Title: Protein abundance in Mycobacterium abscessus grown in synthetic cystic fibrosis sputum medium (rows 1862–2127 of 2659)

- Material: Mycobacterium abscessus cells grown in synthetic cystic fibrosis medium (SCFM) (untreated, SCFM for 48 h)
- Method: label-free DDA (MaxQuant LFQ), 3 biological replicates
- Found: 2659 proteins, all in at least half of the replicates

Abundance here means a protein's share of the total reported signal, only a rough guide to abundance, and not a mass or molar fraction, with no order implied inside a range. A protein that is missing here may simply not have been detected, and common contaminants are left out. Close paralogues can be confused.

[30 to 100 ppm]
gene	name
bioA	Adenosylmethionine-8-amino-7-oxononanoate aminotransferase
cobB	Hydrogenobyrinate a,c-diamide synthase
cobQ	Cobyric acid synthase
ectC	L-ectoine synthase
fdhD	Sulfur carrier protein FdhD
glgE	Alpha-1,4-glucan:maltose-1-phosphate maltosyltransferase
htpX	Protease HtpX homolog
lipA	Lipoyl synthase
MAB_0058c	CobQ/CobB/MinD/ParA nucleotide binding domain-containing protein
MAB_0122	DUF4328 domain-containing protein
MAB_0123	Putative glycerophosphoryl diester phosphodiesterase
MAB_0145c	Probable transcriptional regulator, TetR family
MAB_0161	Probable transcriptional regulator, LysR family
MAB_0214c	OsmC-like protein
MAB_0253	Lipoprotein LppV
MAB_0300c	Putative transcriptional regulator, TetR family
MAB_0335	Probable cobalamin synthesis protein
MAB_0347	Cell division control protein 48 CDC48
MAB_0349c	Putative hydrolase, alpha/beta fold
MAB_0377	Putative transcriptional regulator, TetR family
MAB_0449	Probable copper-transporting ATPase
MAB_0462c	MPT63-like domain-containing protein
MAB_0488	Uncharacterized protein
MAB_0490c	Putative adenylate cyclase
MAB_0491	Probable DNA polymerase III, delta subunit
MAB_0495c	HTH cro/C1-type domain-containing protein
MAB_0505c	Putative glycosyl transferase
MAB_0530	Probable transcriptional regulator, TetR family
MAB_0551	Cobalt transporter subunit (CbtA)
MAB_0557	Probable transcription regulator, AraC family
MAB_0561	Uncharacterized protein
MAB_0573	Putative glycerophosphoryl diester phosphodiesterase (GlpQ)
MAB_0580	Probable acyl-CoA dehydrogenase FadE
MAB_0583c	Putative oxidoreductase
MAB_0606c	Probable enoyl-CoA hydratase EchA
MAB_0617	Dehydratase
MAB_0637c	Putative conserved ATPase
MAB_0673	Putative DNA-binding response regulator PhoP
MAB_0685	Aminotransferase
MAB_0691	Short-chain dehydrogenase/reductas
MAB_0762	Regulator of polyketide synthase expression
MAB_0763c	Probable oxidoreductase
MAB_0833	Short-chain dehydrogenase/reductase
MAB_0847c	Probable aminotransferase
MAB_0859	Polyketide cyclase/dehydrase and lipid transport
MAB_0870c	Molybdopterin synthase sulfur carrier subunit
MAB_0881	Hypothetical tRNA/rRNA methyltransferase
MAB_0901c	Putative transcriptional regulator, TetR family
MAB_0903	Putative enoyl-CoA hydratase/isomerase
MAB_0904	Putative 3-hydroxyacyl-CoA dehydrogenase
MAB_0905	Putative enoyl-CoA hydratase/isomerase
MAB_0920	Putative repressor in the phenylacetic acid catabolism
MAB_0943	DJ-1/PfpI domain-containing protein
MAB_0949c	Hypothetical aminotransferase
MAB_0979	Putative HTH-type transcriptional regulator MarR
MAB_0984c	Putative transcriptional regulator, TetR family
MAB_0994	Putative NAD-dependent epimerase/dehydratase
MAB_0999	Formate dehydrogenase
MAB_1002	Putative acetyl-CoA C-acyltransferase (Thiolase)
MAB_1005c	Putative MCE family protein
MAB_1006c	Putative MCE family protein
MAB_1008c	Putative MCE family protein
MAB_1009c	Putative MCE family protein
MAB_1084c	Putative regulatory protein FmdB Zinc ribbon domain-containing protein
MAB_1094	DNA sulfur modification protein DndB
MAB_1095	Phosphoadenosine phosphosulphate reductase domain-containing protein
MAB_1100c	Uncharacterized protein
MAB_1117c	PASTA domain-containing protein
MAB_1163c	Putative iron permease FTR1
MAB_1168	Ppx/GppA phosphatase domain-containing protein
MAB_1184c	Putative transcriptional regulator, MarR family
MAB_1207	Uncharacterized protein
MAB_1233c	SnoaL-like domain-containing protein
MAB_1239	Probable PhoH-like protein PhoH2 (Phosphate starvation-inducible protein PsiH)
MAB_1252	DUF4245 domain-containing protein
MAB_1315	Putative lipoprotein LpqW
MAB_1327	Ferredoxin
MAB_1339	Putative monooxygenase (Luciferase-like)
MAB_1340	Cytokinin riboside 5-monophosphate phosphoribohydrolase
MAB_1363	RNA polymerase sigma-70 factor
MAB_1372	Probable sugar ABC transporter, sugar-binding protein LpqY
MAB_1459c	Adenylate cyclase
MAB_1525c	Putative transcriptional regulator, TetR family
MAB_1527	Probable monooxygenase
MAB_1563	Uncharacterized protein
MAB_1591	Adenylate and guanylate cyclase catalytic domain-containing protein
MAB_1599	Conserved hypothetical membrane protein
MAB_1662c	assimilatory sulfite reductase (ferredoxin)
MAB_1670	CBS domain-containing protein
MAB_1678c	Putative ferric uptake regulator FurB
MAB_1683	Putative fatty acid desaturase
MAB_1705c	Putative transcriptional regulator, GntR family
MAB_1709c	Uncharacterized protein
MAB_1768	Uncharacterized protein
MAB_1822	Uncharacterized protein
MAB_1849	Neutral metalloproteinase
MAB_1855c	Putative zinc-binding alcohol dehydrogenase
MAB_1863	Probable acyl-CoA dehydrogenase FadE
MAB_1864	Probable lipid-transfer protein Ltp1/thiolase
MAB_1870	Putative beta-lactamase
MAB_1881c	Putative transcriptional regulator, TetR family
MAB_1895c	PPE family protein
MAB_1957	FeS cluster biogenesis domain-containing protein
MAB_1958c	DUF8174 domain-containing protein
MAB_1963	Putative membrane protein, MmpS family
MAB_2020c	Possible bifunctional enzyme HhdD isomerase + cyclase/dehydrase
MAB_2021c	Putative carboxymuconolactone decarboxylase
MAB_2042c	Thiolase-like protein type 1 additional C-terminal domain-containing protein
MAB_2053	Luciferase-like
MAB_2073	Putative monooxygenase
MAB_2085	Probable acyl CoA dehydrogenase
MAB_2096c	Putative MutT/NUDIX-like protein
MAB_2123	Phenyloxazoline synthase MbtB
MAB_2169c	Probable O-methyltransferase
MAB_2202	Pyridoxamine 5-phosphate oxidase putative domain-containing protein
MAB_2205	Amidohydrolase 3 domain-containing protein
MAB_2211c	Putative membrane protein, MmpS
MAB_2253	S-adenosyl-L-methionine-dependent methyltransferase
MAB_2264c	Ectoine dioxygenase
MAB_2302	Probable conserved membrane protein, MmpS
MAB_2303	Putative membrane protein, MmpL
MAB_2309c	Putative transcriptional regulator
MAB_2380c	Putative transcriptional regulator, TetR family
MAB_2384	Uncharacterized protein
MAB_2389	Possible fumarate reductase/succinate dehydrogenase
MAB_2392	Putative transcriptional regulator, TetR
MAB_2395	Probable acyl-CoA dehydrogenase FadE
MAB_2399	Membrane associated protein
MAB_2411c	CBS domain-containing protein
MAB_2493c	Similar to streptomycin adenyltransferase
MAB_2534c	ANTAR domain-containing protein
MAB_2631	Probable cytochrome D ubiquinol oxydase CydB
MAB_2641c	TM2 domain-containing protein
MAB_2657c	Transcriptional regulator
MAB_2659	Putative flavin-containing monoamine oxidase AofH
MAB_2690	Glycogen operon protein GlgX homolog
MAB_2699c	Pseudouridine synthase
MAB_2706c	Putative transporter
MAB_2715c	DoxX-like family protein
MAB_2764c	Putative transcriptional regulator, LysR family
MAB_2793c	Putative transcriptional regulator
MAB_2848c	shikimate dehydrogenase (NADP(+))
MAB_2858c	DUF403 domain-containing protein
MAB_2896c	Phosphatidylinositol phosphate synthase
MAB_2912c	Probable aldolase
MAB_2922c	Carbon-nitrogen hydrolase family protein/ nitrilase/cyanide hydratase
MAB_2925c	Xanthine dehydrogenase family protein
MAB_2950c	Toxin
MAB_2952c	Putative TetR-family transcriptional regulator
MAB_3004	Alanine rich transmembrane protein
MAB_3018	Putative transcriptional regulator, GntR family
MAB_3064	Limonene-1,2-epoxide hydrolase domain-containing protein
MAB_3066c	Alanine rich transmembrane protein
MAB_3073	Carboxymuconolactone decarboxylase-like domain-containing protein
MAB_3078	Putative transcriptional regulator, TetR family
MAB_3105c	Hypothetical protease
MAB_3129c	Bifunctional oligoribonuclease and PAP phosphatase nrnA
MAB_3142c	Putative transmembrane efflux protein
MAB_3144	Putative ABC transporter, ATP-binding protein
MAB_3160	Serine aminopeptidase S33 domain-containing protein
MAB_3165c	L,D-transpeptidase
MAB_3170c	Zinc metalloprotease Rip1
MAB_3172c	Putative adhesin domain-containing protein
MAB_3185	Transmembrane protein
MAB_3206c	Putative transcriptional regulator, TetR
MAB_3223c	Signal peptidase I
MAB_3357c	Putative aminotransferase/cysteine desulfurase
MAB_3365	1,4-alpha-glucan-branching protein
MAB_3368c	Putative transcriptional regulator, AsnC family
MAB_3381c	Methyltransferase type 11 domain-containing protein
MAB_3399	Probable ABC transporter, ATP-binding
MAB_3415c	Glutaredoxin-like protein NrdH
MAB_3423	Probable cytochrome P450
MAB_3472	Secreted protein
MAB_3500	Thiol-disulfide oxidoreductase DCC
MAB_3505c	Heme-binding protein
MAB_3512	Putative glutaredoxin-like protein
MAB_3518	Possible DNA-methyltransferase
MAB_3544	Cys-tRNA(Pro)/Cys-tRNA(Cys) deacylase
MAB_3592c	Putative medium-chain acyl-CoA ligase
MAB_3604c	DUF3499 domain-containing protein
MAB_3608	F420-0:gamma-glutamyl ligase
MAB_3630c	PucR C-terminal helix-turn-helix domain-containing protein
MAB_3642	Hypothetical SufE-like protein
MAB_3651	Probable ATP-dependent helicase Lhr
MAB_3668	Rv3651-like N-terminal domain-containing protein
MAB_3671c	Probable thymidine phosphorylase DeoA
MAB_3724c	Probable RNA polymerase sigma-D factor
MAB_3760	ESX-5 secretion system protein EccE5
MAB_3775c	Putative monooxygenase
MAB_3785c	Probable conserved lipoprotein LppF
MAB_3842	Probable cationic amino acid transport integral membrane protein
MAB_3863	Activator of Hsp90 ATPase homologue 1-like C-terminal domain-containing protein
MAB_3954c	Polyketide cyclase / dehydrase and lipid transport
MAB_3981c	Probable zinc metalloprotease
MAB_4001c	Putative 2-nitropropane dioxygenase, NPD
MAB_4008c	Deazaflavin-dependent nitroreductase
MAB_4046c	Putative transcriptional regulator, TetR family
MAB_4077	DUF2993 domain-containing protein
MAB_4089c	Putative transcriptional regulator, TetR family
MAB_4102c	Uncharacterized protein
MAB_4106c	Acetyltransferase
MAB_4137c	Aspartate/tyrosine/aromatic aminotransferase
MAB_4139	Putative transcription regulator, ArsR family
MAB_4163c	Probable fatty-acid-CoA ligase FadD
MAB_4186c	Fis family transcriptional regulator
MAB_4218c	Possible thiamine biosynthesis oxidoreductase ThiO
MAB_4256c	Probable 4-hydroxybenzoyl-CoA thioesterase
MAB_4261c	Putative short chain dehydrogenase/reductase
MAB_4263	Putative membrane protein, MmpL
MAB_4269	nitric oxide dioxygenase
MAB_4276c	Probable conserved lipoprotein DsbF
MAB_4306	Putative transglutaminase-like protein
MAB_4330	Putative TetR-family transcriptional regulator
MAB_4341	DNA ligase-like protein
MAB_4352c	Putative transcriptional regulator, TetR family
MAB_4354	Putative NADH dehydrogenase/NAD(P)H nitroreductase
MAB_4416c	DUF3830 family protein
MAB_4424	Polyketide cyclase / dehydrase and lipid transport
MAB_4428	Putative short chain dehydrogenase/reductase
MAB_4431	Enoyl-CoA hydratase/isomerase family
MAB_4444	MaoC-like domain-containing protein
MAB_4466	HEAT repeat domain-containing protein
MAB_4467	YbaB/EbfC family DNA-binding protein
MAB_4484	Probable aldehyde dehydrogenase
MAB_4505c	Uncharacterized protein
MAB_4536	Probable zinc metalloprotease
MAB_4554c	Aminopeptidase N
MAB_4555c	Possible glyoxalase/bleomycin resistance protein/ dioxygenase
MAB_4557c	LemA family protein
MAB_4560	alcohol dehydrogenase
MAB_4561	Quercetin 2,3-dioxygenase
MAB_4569c	Probable fatty-acid-CoA ligase FadD
MAB_4574c	Probable transcriptional regulator, TetR family
MAB_4610c	O-methyltransferase-like
MAB_4611c	Putative transcriptional regulator
MAB_4612	DUF427 domain-containing protein
MAB_4641	Putative DNA-binding protein
MAB_4642c	Alanine racemase N-terminal domain-containing protein
MAB_4675c	Acyl-protein synthetase
MAB_4696c	Possible methyltransferase
MAB_4699c	Sulfotransferase family protein
MAB_4711	NAD-dependent epimerase/dehydratase domain-containing protein
MAB_4713	Similarity with Glyoxalase/Bleomycin resistance protein
MAB_4750	Putative short chain dehydrogenase/reductase
MAB_4762	ABC-2 type transporter transmembrane domain-containing protein
MAB_4775c	L,D-transpeptidase
MAB_4782	Rv2525c-like glycoside hydrolase-like domain-containing protein
MAB_4801	Possible twin-arginine translocation pathway
MAB_4805	Metallo-beta-lactamase domain-containing protein
MAB_4858	Penicillinase repressor
MAB_4865	Putative pyridine nucleotide-disulphide oxidoreductase
MAB_4884c	Uncharacterized protein
MAB_4886	Regulator component
MAB_4911c	Probable acyl-CoA dehydrogenase FadE
MAB_4928c	UPF0301 protein MAB_4928c
MAB_4942	N-acetylmuramoyl-L-alanine amidase CwlM
MAB_p05c	Mercury resistance operon repressor MerR
nucS	Endonuclease NucS
oxaA	Membrane protein insertase YidC
pth	Peptidyl-tRNA hydrolase
recF	DNA replication and repair protein RecF
tatB	Sec-independent protein translocase protein TatB
trmB	tRNA (guanine-N(7)-)-methyltransferase
truA	tRNA pseudouridine synthase A
ung	Uracil-DNA glycosylase